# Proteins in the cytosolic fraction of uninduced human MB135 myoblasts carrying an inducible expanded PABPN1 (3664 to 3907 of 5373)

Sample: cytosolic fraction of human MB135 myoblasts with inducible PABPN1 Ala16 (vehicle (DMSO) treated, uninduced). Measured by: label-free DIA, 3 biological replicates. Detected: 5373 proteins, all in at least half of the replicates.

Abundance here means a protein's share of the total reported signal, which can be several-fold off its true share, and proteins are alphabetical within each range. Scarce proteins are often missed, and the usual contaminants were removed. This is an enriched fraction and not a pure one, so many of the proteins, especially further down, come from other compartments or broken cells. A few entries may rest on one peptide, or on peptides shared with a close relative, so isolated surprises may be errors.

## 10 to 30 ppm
ABLIM3: known location: cytoplasm; ACADS: known location: mitochondrion; ADPGK: known location: secreted; AGPAT3: known location: endoplasmic reticulum and nucleus; AK6: known location: cytoplasm and nucleus; ALDH1L2: known location: mitochondrion; ALDH3B1: known location: cell membrane; ALG12: known location: endoplasmic reticulum; ALG9: known location: endoplasmic reticulum; AMPD3; ANAPC7: known location: cytoplasm and cytoskeleton; AP4M1: known location: Golgi and early endosome; APIP: known location: cytoplasm; ARFIP2: known location: Golgi; ARMC1: known location: cytoplasm and mitochondrion.
ASH2L: known location: nucleus; ATM: known location: nucleus and cytoplasmic vesicle; ATPAF1: known location: mitochondrion; B4GALT1: known location: Golgi and cell membrane; BCAR1: known location: cell junction and focal adhesion; BET1L: known location: Golgi; BLOC1S1: known location: mitochondrion and cytoplasm; C1GALT1C1: known location: membrane; C6orf120: known location: secreted; CBL: known location: cytoplasm and cell membrane; CDC42BPA: known location: cytoplasm and cell projection; CDC42EP2: known location: endomembrane system and cytoplasm; CDC42SE2: known location: cytoplasm and cytoskeleton; CDKN2AIP: known location: nucleus and nucleoplasm; CELF1: known location: nucleus and cytoplasm.
CEP97: known location: cytoplasm and cytoskeleton; CHMP7: known location: cytoplasm and nucleus; CLN5: known location: lysosome and membrane; CMSS1; COL5A1: known location: secreted and extracellular space; COQ8B: known location: mitochondrion and cytoplasm; COQ9: known location: mitochondrion; CORO1A/CORO1C: known location: cytoplasm and cytoskeleton; CPSF1: known location: nucleus and nucleoplasm; CREB1: known location: nucleus; CRELD1: known location: membrane; CTPS2; CUTC: known location: cytoplasm and nucleus; DDA1; DHCR7: known location: endoplasmic reticulum.
DHODH: known location: mitochondrion; DHX29: known location: cytoplasm; DHX38: known location: nucleus; DIAPH2: known location: cytoplasm and cytosol; DMAC2L: known location: mitochondrion; DMPK: known location: endoplasmic reticulum and nucleus; DNAJB12: known location: endoplasmic reticulum and nucleus; DNAJC21: known location: cytoplasm and nucleus; DOCK1: known location: cytoplasm and membrane; DOCK5: known location: cytoplasm and cell membrane; EGFR: known location: cell membrane and endoplasmic reticulum; EHBP1: known location: cytoplasm and membrane; EIF1AD: known location: nucleus; ENDOG: known location: mitochondrion; ENGASE: known location: cytoplasm and cytosol.
ERCC2: known location: nucleus and cytoplasm; ERI3; EXOC5: known location: cytoplasm and midbody; EXOC6B; EXOG: known location: mitochondrion; EXOSC1: known location: nucleus and nucleolus; FBXO7: known location: cytoplasm and nucleus; FBXW8: known location: cytoplasm and perinuclear region; GAK: known location: cytoplasm and perinuclear region; GALE; GANC; GCC1: known location: cytoplasm and Golgi; GET4: known location: cytoplasm and cytosol; GGA2: known location: Golgi and endosome membrane; GHDC: known location: endoplasmic reticulum and nucleus.
GLA: known location: lysosome; GOLGA7: known location: Golgi; GOLPH3L/GOLPH3: known location: Golgi; GPR176: known location: cell membrane; GPX4: known location: mitochondrion and cytoplasm; GRIA1: known location: cell membrane and endoplasmic reticulum; HDGFL3: known location: nucleus; HEG1: known location: cell membrane and cell junction; HIBCH: known location: mitochondrion; HIRIP3: known location: nucleus; HPS6: known location: microsome membrane and cytoplasm; IGF2: known location: secreted; ISCU: known location: mitochondrion and cytoplasm; KBTBD11; KCMF1: known location: cytoplasm and late endosome.
KCT2: known location: membrane; KDM1A: known location: nucleus and chromosome; LAMA5: known location: secreted and extracellular space; LCLAT1: known location: endoplasmic reticulum; LDLR: known location: cell membrane and membrane; LEPR: known location: cell membrane and basolateral cell membrane; LIG1: known location: nucleus; LRCH4: known location: cell membrane; LRRC41; LSM14B: known location: cytoplasm and cytoplasmic ribonucleoprotein granule; MAN1B1: known location: endoplasmic reticulum; MET: known location: membrane and secreted; METTL26; MICU2: known location: mitochondrion; MKI67: known location: chromosome and nucleus.
MMGT1: known location: endoplasmic reticulum and Golgi; MOCS3: known location: cytoplasm and cytosol; MRPS18C: known location: mitochondrion; MTHFS: known location: cytoplasm; MTMR14: known location: cytoplasm; MTOR: known location: lysosome and endoplasmic reticulum; MYD88: known location: cytoplasm and nucleus; MYH13: known location: cytoplasm and myofibril; MYO9B: known location: cytoplasm and cell cortex; NADK2: known location: mitochondrion; NADSYN1; NAP1L5: known location: nucleus; NARS2: known location: mitochondrion; NAT10: known location: nucleus and nucleolus; NCKIPSD: known location: nucleus.
NDC80: known location: nucleus and chromosome; NDUFA6: known location: mitochondrion; NECTIN3: known location: cell membrane and postsynaptic cell membrane; NENF: known location: secreted and extracellular space; NF2: known location: cell projection and filopodium membrane; NFATC2IP: known location: nucleus and cytoplasm; NFKBIB: known location: cytoplasm and nucleus; NFYB: known location: nucleus; NME7: known location: cytoplasm and cytoskeleton; NOL3: known location: nucleus and nucleolus; NOP9; NRCAM: known location: cell membrane and cell projection; NRP2: known location: membrane and secreted; NUB1: known location: nucleus; NUDT15.
NUDT16L1: known location: nucleus; NUP133: known location: nucleus and nuclear pore complex; OBP2B: known location: secreted; OBSL1: known location: cytoplasm and cytoskeleton; PAG1: known location: cell membrane; PDCL: known location: cell projection and cilium; PEX19: known location: cytoplasm and peroxisome; PIGG: known location: endoplasmic reticulum; PIK3R4: known location: late endosome and cytoplasmic vesicle; PIP5K1A: known location: cell membrane and cytoplasm; POGLUT3: known location: endoplasmic reticulum; POLD1: known location: nucleus; POLD2: known location: nucleus; POLR1C: known location: nucleus and nucleolus; POLR1E: known location: nucleus and nucleolus.
POP1: known location: nucleus and nucleolus; PPP2R2D: known location: cytoplasm; PRC1: known location: nucleus and cytoplasm; PRIM2; PRPF4: known location: nucleus; PRPF6: known location: nucleus and nucleoplasm; PSENEN: known location: endoplasmic reticulum and Golgi; PTDSS2: known location: endoplasmic reticulum; PTPN14: known location: cytoplasm and cytoskeleton; PTPRE: known location: cell membrane and cytoplasm; PXK: known location: cytoplasm and cell membrane; RAMAC: known location: nucleus; RAPGEF1: known location: early endosome; RBM17: known location: nucleus; RECK: known location: cell membrane.
REEP3: known location: endoplasmic reticulum; RELCH: known location: recycling endosome and Golgi; RETREG2: known location: endoplasmic reticulum; RIOK2: known location: cytoplasm; RMC1: known location: lysosome and late endosome membrane; RMND5A: known location: nucleus and nucleoplasm; RNF113A: known location: nucleus; RNF214; RNF25: known location: cytoplasm; RTL8C/RTL8A; SAP30BP: known location: nucleus; SCFD2; SCRN3; SDAD1: known location: nucleus and nucleolus; SGCE: known location: cell membrane and sarcolemma.
SHPK: known location: cytoplasm; SLC15A4: known location: lysosome and endosome membrane; SLC66A3: known location: membrane; SMARCC2/SMARCC1: known location: nucleus; SMCHD1: known location: chromosome; SPR: known location: cytoplasm; SSH1: known location: cytoplasm and cytoskeleton; SSH3: known location: cytoplasm and cytoskeleton; STK10: known location: cell membrane; SUPT6H: known location: nucleus; SYNE3: known location: nucleus and rough endoplasmic reticulum; TACC3: known location: cytoplasm and cytoskeleton; TAF7: known location: nucleus; TAOK2: known location: cytoplasmic vesicle membrane and cytoplasm; TARS2: known location: mitochondrion.
TBC1D24: known location: cell membrane and cytoplasm; TBCE: known location: cytoplasm and cytoskeleton; TEP1: known location: nucleus and chromosome; THNSL1; THYN1: known location: nucleus; TMF1: known location: cytoplasm and nucleus; TMUB1: known location: membrane and postsynaptic cell membrane; TNFRSF10B: known location: membrane; TONSL: known location: nucleus and chromosome; TPCN1: known location: lysosome and endosome membrane; TPR: known location: nucleus and nuclear pore complex; TRIM23: known location: cytoplasm and endomembrane system; TSEN34: known location: nucleus and nucleolus; TSPO: known location: mitochondrion; TTC28: known location: cytoplasm and cytoskeleton.
TTC7B: known location: cytoplasm and cytosol; TTI2; TUBGCP4: known location: cytoplasm and cytoskeleton; TUT7: known location: cytoplasm; UAP1L1; UBAP2: known location: nucleus and chromosome; UBE2T: known location: nucleus; UBL4A: known location: cytoplasm and cytosol; UGCG: known location: Golgi; UHRF1: known location: nucleus; URI1: known location: nucleus and cytoplasm; USP15: known location: cytoplasm and nucleus; USP19: known location: endoplasmic reticulum; USP24; UTP14A: known location: nucleus and nucleolus.
VCAN: known location: secreted and extracellular space; VPS33B: known location: late endosome membrane and lysosome; VPS37A: known location: late endosome membrane and nucleus; VRK1: known location: nucleus and cytoplasm; VSIR: known location: cell membrane; WARS2: known location: mitochondrion; WDFY2: known location: endosome and early endosome; WDHD1: known location: nucleus and nucleoplasm; WDR12: known location: nucleus and nucleolus; WDR44: known location: cytoplasm and cytosol; WIPI1: known location: Golgi and endosome; WNT5A: known location: secreted and extracellular space; YARS2: known location: mitochondrion; YLPM1: known location: nucleus; YY1: known location: nucleus.
ZC3H7A: known location: nucleus; ZFP36L2: known location: nucleus and cytoplasm; ZNFX1: known location: mitochondrion and cytoplasm; ZSWIM8: known location: cytoplasm and cytosol.